== SAT2 Thialysine N-epsilon-acetyltransferase, Homo sapiens ==

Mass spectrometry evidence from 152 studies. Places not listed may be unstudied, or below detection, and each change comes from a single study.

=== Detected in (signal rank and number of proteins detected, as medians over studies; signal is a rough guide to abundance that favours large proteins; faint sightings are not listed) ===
primary hepatocytes	rank 840 of 4900 (3 studies, 750 to 1600)
iPSC-derived dopaminergic neurons	rank 1500 of 8800 (1 study)
liver spheroids	rank 1300 of 5900 (1 study)
liver	rank 1200 of 4800 (16 studies, middle half 1000 to 1500)
hepatocytes	rank 1200 of 4100 (7 studies, 610 to 2200)
kidney cortex	rank 1300 of 4600 (2 studies, 1300 to 1400)
kidney	rank 1200 of 3200 (5 studies, 430 to 1600)
CHME3 cells	rank 1300 of 3800 (1 study)
kidney tubulointerstitium	rank 1700 of 6800 (1 study)
frontal cortex	rank 1600 of 5500 (2 studies, 1300 to 1900)
adrenal gland	rank 1900 of 6900 (2 studies, 1400 to 2400)
double-positive cells	rank 1900 of 5800 (1 study)
neurons	rank 2000 of 5800 (1 study)
exocrine pancreas	rank 2400 of 6700 (1 study)
hepatocyte spheroids	rank 1800 of 3700 (1 study)
intestinal organoid monolayers (Homo sapiens with microbial community)	rank 2400 of 6300 (1 study)
kidney tubules	rank 2200 of 5000 (1 study)
cerebral organoids	rank 2800 of 7500 (3 studies, 2400 to 3400)
jejunal enterocytes	rank 2500 of 6200 (1 study)
intestinal organoid monolayers	rank 2600 of 6300 (1 study)
prostate cancer cells	rank 3300 of 9600 (1 study)
white matter	rank 2100 of 3600 (1 study)
left ventricle	rank 2800 of 6700 (2 studies, 2800 to 2900)
cultured adipocytes	rank 2700 of 6000 (1 study)
brain	rank 2600 of 5500 (2 studies, 1300 to 3900)
interventricular septum	rank 2600 of 5400 (1 study)
retinal pigment epithelium	rank 3100 of 7100 (1 study)
colon organoids	rank 3200 of 7500 (1 study)
LNCaP cells	rank 3300 of 7800 (2 studies, 2900 to 3700)
myocardium	rank 2900 of 6000 (1 study)
pleura	rank 2900 of 5500 (1 study)
brainstem	rank 2600 of 4000 (1 study)
heart	rank 2600 of 4200 (1 study)
cortical organoids	rank 3000 of 5500 (2 studies, 2900 to 3200)
melanoma	rank 3500 of 7400 (2 studies, 3000 to 4000)
colorectal tumor	rank 4100 of 10000 (1 study)
U-87 MG cells	rank 3000 of 5400 (2 studies, 1500 to 4600)
articular chondrocytes	rank 3500 of 7200 (1 study)
brain organoids (Homo sapiens with Oropouche virus)	rank 3000 of 5200 (1 study)
LPS141 cells	rank 3400 of 6600 (1 study)
anterior lens capsule	rank 3100 of 5500 (1 study)
pancreatic islets	rank 3200 of 5800 (2 studies, 2700 to 3600)
iPSC-derived retinal pigment epithelium	rank 3700 of 7600 (1 study)
colon goblet cells	rank 3600 of 6800 (1 study)
sperm	rank 3600 of 6800 (2 studies, 3000 to 4200)
skin tumor	rank 3600 of 6500 (1 study)
transplanted colon organoids	rank 3600 of 6700 (1 study)
LGG275 astrocytoma cells	rank 3200 of 5300 (1 study)
BT-549 cells	rank 3800 of 7200 (2 studies, 3400 to 4200)
HFFF2 cells (Homo sapiens with Human betaherpesvirus 5)	rank 3800 of 6800 (1 study)
telencephalic organoids	rank 3600 of 5900 (1 study)
NCI-H660 cells	rank 4500 of 9500 (1 study)
skin	rank 3400 of 5400 (1 study)
midbrain organoids	rank 3800 of 6300 (1 study)
T47D cells	rank 3900 of 6900 (1 study)
MEL202 R625G-DEG cells	rank 4300 of 7900 (1 study)
differentiated neural progenitor cells	rank 3700 of 5900 (1 study)
KCNR cells	rank 4500 of 8700 (1 study)
LNCaP AI cells	rank 4000 of 6700 (1 study)
iPSC-derived neural cells	rank 4500 of 8300 (1 study)
neural progenitor cells	rank 4100 of 6700 (2 studies, 2800 to 5300)
pancreatic neuroendocrine neoplasm	rank 4100 of 7000 (1 study)
iPSC-derived neurons	rank 4400 of 7600 (2 studies, 4300 to 4400)
jejunal mucosa	rank 4000 of 6400 (1 study)
medulloblastoma	rank 4600 of 8200 (1 study)
medulloblastoma tumor	rank 4600 of 8300 (1 study)
HFFF-TERT fibroblasts (Homo sapiens with Human betaherpesvirus 5)	rank 4500 of 7800 (1 study)
MDA-MB-231 cells	rank 4900 of 9300 (3 studies, 4400 to 6500)
vertebra	rank 3900 of 5700 (1 study)
monocyte-derived macrophages	rank 4000 of 5800 (1 study)
breast	rank 4500 of 7300 (1 study)
SK-MEL-2 cells	rank 4300 of 6600 (1 study)
induced neurons	rank 5100 of 8700 (2 studies, 4600 to 5500)
metastatic pancreatic ductal adenocarcinoma tumor	rank 4500 of 7000 (1 study)
microglia	rank 4600 of 7200 (1 study)
mobilized peripheral blood CD34+ cells	rank 5000 of 8300 (1 study)
prefrontal cortex	rank 5200 of 8500 (1 study)
MM.1S cells	rank 4900 of 7600 (2 studies, 4000 to 5800)
Huh7 cells	rank 5700 of 10000 (2 studies, 5500 to 6000)
SW480 cells	rank 5300 of 8500 (3 studies, 4100 to 5600)
iPSC-derived neuronal cells	rank 5000 of 7600 (1 study)
T24 cells	rank 5100 of 7700 (2 studies, 3800 to 6400)
ovarian tumor	rank 5500 of 8900 (1 study)
HepG2 cells	rank 5300 of 8200 (5 studies, 1200 to 5400)
SH-SY5Y cells	rank 5900 of 9400 (2 studies, 5400 to 6400)
embryoid bodies	rank 5900 of 9000 (1 study)
Mast97 cells	rank 5900 of 8700 (1 study)
embryonic stem cells	rank 6200 of 9300 (2 studies, 6100 to 6300)
HCT116 cells	rank 7000 of 11000 (1 study)
LS180 cells	rank 7400 of 11000 (1 study)

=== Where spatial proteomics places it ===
cytosol, including cytoskeleton	MCF7 cells
cytosol	SGBS preadipocytes

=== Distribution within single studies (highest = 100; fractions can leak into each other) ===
central nervous system cancer cell lines 100, kidney cancer cell lines 89, liver cancer cell lines 75, stomach cancer cell lines 68, down to haematopoietic and lymphoid cancer cell lines 36
BT-549 cells 100, HCC1569 cells 38, SK-BR-3 cells 37, MCF7 cells 25, down to LCC2 cells 15
HCC1419 cells 100, T47D cells 86, CAL-51 cells 64, SUM149PT cells 58, down to HCC38 cells 23
BT-549 cells 100, MDA-MB-468 cells 76, MDA-MB-231 cells 71, HCC1937 cells 47, down to SUM185PE cells 30
COG-LL-355h cells 100, Kasumi-10 cells 80, TMD5 cells 79, TALL-104 cells 72, down to MOLT-4 cells 16

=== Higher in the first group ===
gefitinib (48 h) vs untreated, both with control siRNA [human A431 epidermoid carcinoma cells]: 1.4x (n=3)
cortical organoids (IDMA medium) vs undifferentiated iPSCs [10-week cortical organoids differentiated from human induced pluripotent stem cells vs human induced pluripotent stem cells (UCLiOO017-A-1 line)]: quantified only in IDMA organoid (n=3)
cortical organoids (BrainPhys medium) vs undifferentiated iPSCs [10-week cortical organoids differentiated from human induced pluripotent stem cells vs human induced pluripotent stem cells (UCLiOO017-A-1 line)]: quantified only in BrainPhys organoid (n=3)
FBL knockdown vs scrambled control, 48 h [cultured human cells]: 1.6x (n=3)
120 days of differentiation vs undifferentiated stem cells [human neocortex-derived neuroepithelial stem cell cultures]: 4.2x (n=2)
gefitinib-resistant HCC827/GR vs parental HCC827 [human HCC827 lung adenocarcinoma cells]: quantified only in GR resistant (n=3)
chronic heat stress 39 °C for 4 days vs 37 °C, Hsp90α knockout [human HEK293T cells]: 1.8x (n=3)
chronic heat stress 39 °C for 1 day vs 37 °C, Hsp90β knockout [human HEK293T cells]: 2.3x (n=3)
chronic heat stress 39 °C for 4 days vs 37 °C, Hsp90β knockout [human HEK293T cells]: 3x (n=3)
serum starvation (0.01% FBS, 1 day) vs complete medium [proliferative early-passage human IMR90 lung fibroblasts]: 1.6x (n=3)
replicative senescence vs proliferative cells [human IMR90 lung fibroblasts]: 1.6x (n=4)
induced hepatocytes vs iPSCs, both control [induced hepatocytes differentiated from human iPSCs in culture vs human induced pluripotent stem cells]: quantified only in iHep control (n=5)
Ngn2-induced neurons (18 days) vs hiPSCs [human hiPSC-derived Ngn2-induced neurons vs human hiPSCs]: 4.7x (n=2)
day 1 vs day 0 of neuronal differentiation [H9 human embryonic stem cells differentiating into induced neurons by NGN2 induction]: 2.9x (n=2)
day 2 vs day 0 of neuronal differentiation [H9 human embryonic stem cells differentiating into induced neurons by NGN2 induction]: 8.1x (n=2)
day 4 vs day 0 of neuronal differentiation [H9 human embryonic stem cells differentiating into induced neurons by NGN2 induction]: 6.1x (n=2)
day 6 vs day 0 of neuronal differentiation [H9 human embryonic stem cells differentiating into induced neurons by NGN2 induction]: 3.5x (n=2); this study has 3 more such comparisons
day 7 of neuronal induction vs undifferentiated iPSCs [human iPSC-derived cells carrying doxycycline-inducible NGN2, cultured feeder-free]: 2.2x (n=3)
day 14 of neuronal induction vs undifferentiated iPSCs [human iPSC-derived cells carrying doxycycline-inducible NGN2, cultured feeder-free]: 2.1x (n=3)
day 17 of differentiation vs day 0 [human induced pluripotent stem cells differentiated into keratinocytes in culture]: 1.9x (n=5)
day 21 of differentiation vs day 0 iPSCs [human Ff-I01 iPSCs differentiated into hepatocyte-like cells in 2D culture]: 2.2x (n=3)
LNCaP prostate cancer cells vs benign RWPE-1 cells, both in MEM [human LNCaP prostate cancer cells vs human RWPE-1 benign prostate epithelial cells]: 1.8x (n=3)
CD44 siRNA knockdown vs control [human MDA-MB-231 breast cancer cells]: 1.3x (n=3)
sotorasib (3 days) vs DMSO [human pancreatic ductal adenocarcinoma cells]: 2x (n=3)
JWJ-01-306 (3 days) vs DMSO [human pancreatic ductal adenocarcinoma cells]: 2x (n=3)
JWJ-01-306 (5 days) vs DMSO [human pancreatic ductal adenocarcinoma cells]: 2.3x (n=3)
sotorasib plus JWJ-01-306 vs sotorasib alone (5 days) [human pancreatic ductal adenocarcinoma cells]: 1.9x (n=3)
day 59 duct-like organoids vs day 13 pancreatic progenitors [pancreatic cells differentiated in vitro from human embryonic stem cell line HUES8]: 1.7x (n=3)
day 3 vs day 0 of neuronal induction, 2D culture [human ReNcell neural stem cells differentiated into neurons]: 2.1x (n=2)
day 8 vs day 0 of neuronal induction, 2D culture [human ReNcell neural stem cells differentiated into neurons]: 2.8x (n=2)
day 18 vs day 0 of neuronal induction, 2D culture [human ReNcell neural stem cells differentiated into neurons]: 3.4x (n=2)
day 3 vs day 0 of neuronal induction, 3D culture [human ReNcell neural stem cells differentiated into neurons]: 1.6x (n=2); this study has 2 more such comparisons
acidic pH 6.4 vs pH 7.4, both in hypoxia [human SW1222 colorectal cancer cells]: 2.5x (n=3)
day 60 vs day 40 [intact dorsal forebrain-enriched telencephalic organoids grown from human H9 embryonic stem cells]: 1.5x (n=3)

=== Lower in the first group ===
IFN-beta deltaS13 10x vs mock [human A549 lung epithelial cells carrying an ISG15-promoter Renilla reporter (AIR cells)]: 1.5x (n=3)
term vs second trimester gestation [extracellular vesicles isolated from human amniotic fluid]: quantified only in Second trimester (n=6)
STIL vs FOXJ1-negative epithelium [laser-microdissected epithelial cells from human fallopian tube lesions and high-grade serous carcinoma]: 2.2x (n=8)
Alzheimer's disease (Braak 4-6) vs non-demented controls (Braak 0-3) [frontal cortex tissue homogenates from human donors]: 1.7x (n=30)
PRMT6 knockout vs none, both in JMJD5 knockout cells [human HepG2 cells]: 1.5x (n=3)
iPSC-derived endothelial cells (day 21) vs undifferentiated iPSCs [human iPSC-derived endothelial cells vs human induced pluripotent stem cells]: 3.8x (n=3)
passage 0 vs day 17 of differentiation [human induced pluripotent stem cells differentiated into keratinocytes in culture]: 2.6x (n=5)
hepatocellular carcinoma tumor vs adjacent non-tumor tissue [liver tissue from patients with hepatocellular carcinoma]: 4.5x (n=124)
lymphocyte-rich hepatocellular carcinoma vs adjacent normal tissue [formalin-fixed paraffin-embedded liver tissue from patients with hepatocellular carcinoma]: 1.9x (n=13)
hepatocellular carcinoma tumor vs adjacent non-tumorous liver [immune cell-depleted cell pellets (tumor, hepatocyte and stromal cells) from liver tissue of patients with hepatocellular carcinoma]: 3.4x (n=29)
severe alcohol-related hepatitis vs healthy liver [RIPA-soluble protein fraction of human liver tissue]: 3.8x (n=11)
alcohol-related cirrhosis vs healthy liver [RIPA-soluble protein fraction of human liver tissue]: 1.8x (n=11)
48 h after enzymatic dissociation vs undissociated monolayer [human induced pluripotent stem cell-derived retinal pigment epithelium monolayers]: 1.6x (n=3)

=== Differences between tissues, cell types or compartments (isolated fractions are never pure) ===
nucleus vs cytosol, resting cells [Homo sapiens CD4+ T cells]: 3.1x lower (n=3)
membrane/organelle fraction vs cytosol, resting cells [Homo sapiens CD4+ T cells]: 3.1x lower (n=3)
hepatic stellate cells vs hepatocytes [Homo sapiens]: quantified only in Hepatocytes (n=3)
liver sinusoidal endothelial cells vs hepatocytes [Homo sapiens]: quantified only in Hepatocytes (n=3)
hSYN1::dTomato+ neurons vs SOX2::EGFP+ progenitors at day 40 [Homo sapiens]: 1.5x higher (n=3)
hSYN1::dTomato+ neurons vs SOX2::EGFP+ progenitors at day 60 [Homo sapiens]: 1.6x higher (n=3)
hSYN1::dTomato+ neurons vs SOX2::EGFP+ progenitors at day 90 [Homo sapiens]: 1.4x higher (n=3)
hSYN1::dTomato+ neurons vs SOX2::EGFP+ progenitors at day 120 [Homo sapiens]: 1.7x higher (n=3)
islets vs exocrine tissue, non-pregnant [Homo sapiens]: 1.7x lower (n=6)